# 3 beta-hydroxysteroid dehydrogenase/Delta 5-->4-isomerase type 3 (Hsd3b3), Mus musculus [P26150]

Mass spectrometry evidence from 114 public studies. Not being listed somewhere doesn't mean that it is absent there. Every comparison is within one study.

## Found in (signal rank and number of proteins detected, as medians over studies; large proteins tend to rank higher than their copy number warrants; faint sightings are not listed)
- intestinal epithelial cells | rank 760 of 7300 (1 study)
- colon epithelium (Mus musculus with Citrobacter rodentium) | rank 780 of 6300 (1 study)
- kidney tubules | rank 770 of 6100 (2 studies, 620 to 920)
- hepatocytes | rank 710 of 4900 (4 studies, 350 to 1500)
- liver | rank 800 of 4800 (75 studies, middle half 620 to 1100)
- cecum | rank 750 of 4200 (1 study)
- colon epithelial cells | rank 1300 of 6800 (3 studies, 520 to 1800)
- primary hepatocytes | rank 1200 of 4900 (2 studies, 760 to 1700)
- kidney | rank 1400 of 5900 (14 studies, middle half 1100 to 1900)
- large intestine | rank 2400 of 7300 (1 study)
- testis | rank 2000 of 4800 (2 studies, 1700 to 2200)
- intestinal crypts | rank 2000 of 3800 (2 studies, 1700 to 2400)
- colon | rank 2700 of 6100 (6 studies, 1000 to 3000)
- brain | rank 4000 of 11000 (1 study)
- intestine | rank 4200 of 7600 (3 studies, 2100 to 4400)
- glomeruli | rank 6200 of 9700 (1 study)

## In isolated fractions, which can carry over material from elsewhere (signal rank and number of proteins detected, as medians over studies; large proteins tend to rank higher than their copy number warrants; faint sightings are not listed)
- kidney, integral membranes | rank 240 of 1700 (1 study)
- liver, cytoplasm | rank 580 of 6600 (1 study)
- liver, mitochondria | rank 400 of 2400 (3 studies, 290 to 500)
- primary hepatocytes, insoluble fraction | rank 500 of 2200 (1 study)
- liver, membranes | rank 730 of 3500 (1 study)
- liver, post-nuclear supernatant | rank 1000 of 3800 (1 study)
- liver, nuclear extract | rank 1500 of 6500 (1 study)

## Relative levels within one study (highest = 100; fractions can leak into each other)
- kidney 100
- liver 100, kidney 47, brain 18
- liver 100, kidney 32, large intestine 16, small intestine 9

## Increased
- HPRT1 DsiRNA lipid nanoparticles vs no lipid nanoparticles, wild type — liver of mice — 1.7x (n=3)
- Mov10l1 conditional knockout vs littermate control — testes of adult mice — 1.8x (n=5)

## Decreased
- wild-type C. rodentium-attached cells (6 dpi) vs uninfected — EpCAM+ colonic epithelial cells sorted from distal colon of C57BL/6 mice — 5.5x (n=3)
- CRM12 C. rodentium-attached cells (6 dpi) vs uninfected — EpCAM+ colonic epithelial cells sorted from distal colon of C57BL/6 mice — 3.8x (n=3)
- RDEB vs wild type, 3-4 weeks old — forepaws of mice — quantified only in WT 4 wk (n=3)
- wild-type Citrobacter rodentium infection vs uninfected — intestinal epithelial cells isolated from the colon of mice — 1.4x (n=2)
- sepsis-associated acute kidney injury vs sepsis without kidney injury, both 24 h after LPS — kidney of adult male C57BL/6 mice — 1.6x (n=6)
- DEN-induced tumor vs saline-treated liver — mitochondria isolated from liver of adult C3H/HeJ mice — 1.8x (n=8)
- Apc/Smad4 intestinal cancer cachexia vs wild-type littermates, females — liver of C57BL/6N-background mice — 1.7x (n=2)
- Apc/Smad4 intestinal cancer cachexia vs wild-type littermates, males — liver of C57BL/6N-background mice — 2.2x (n=2)
- SEKI melanoma xenograft cachexia vs tumour-free controls, females — liver of BALB/c nude mice — 1.6x (n=2)
- SEKI melanoma xenograft cachexia vs tumour-free controls, males — liver of BALB/c nude mice — 1.8x (n=2)
- CCl4 vs olive oil control — liver of male C57BL/6 mice — 1.6x (n=3)
- Suox knockout vs wild type — liver of mice — 1.9x (n=5)
- liver-specific Lonp1 knockout vs wild type — liver of mice — 2.6x (n=3)
- C26 tumour-bearing cachexia vs PBS control, both vehicle-treated — liver of adult male CD2F1 mice — 1.8x (n=4)
- high-fat diet vs normal chow diet — liver of mice — 1.6x (n=8)

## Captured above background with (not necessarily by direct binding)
- RACK2 pull-down vs beads without RACK2 — pull-downs with avidin beads from mouse liver lysate — 2.4x (n=2)

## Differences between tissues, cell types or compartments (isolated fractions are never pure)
- villi vs crypts, both pair-fed — Mus musculus — 2.9x higher (n=7)
- kidney vs brain — Mus musculus — 2.6x higher (n=2)
- kidney vs liver, ZT4 — Mus musculus nuclear extract — 3.7x lower (n=3)
- kidney vs liver, ZT7 — Mus musculus nuclear extract — 4x lower (n=3)
- liver vs brain — Mus musculus — 5.6x higher (n=2)
- lung vs kidney — Mus musculus — quantified only in kidney (n=3)
- lung vs liver, ZT7 — Mus musculus nuclear extract — quantified only in Liver ZT7 (n=3)
- lung vs liver, ZT10 — Mus musculus nuclear extract — quantified only in Liver ZT10 (n=3)
- epithelial cell-enriched fraction vs whole jejunum tissue — Mus musculus — 2.1x higher (n=9)